**PF3D7_1245800 – Epsin-like protein, putative, Plasmodium falciparum**

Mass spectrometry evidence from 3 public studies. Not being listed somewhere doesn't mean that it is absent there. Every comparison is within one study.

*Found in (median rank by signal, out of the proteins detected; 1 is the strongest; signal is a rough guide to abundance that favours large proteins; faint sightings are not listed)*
- gametocytes	#1900 of 4300 (1 study)
- cultured cells	#2000 of 3800 (2 studies, 1900 to 2200)
- asexual blood stage (Plasmodium falciparum with Homo sapiens)	#3700 of 5900 (1 study)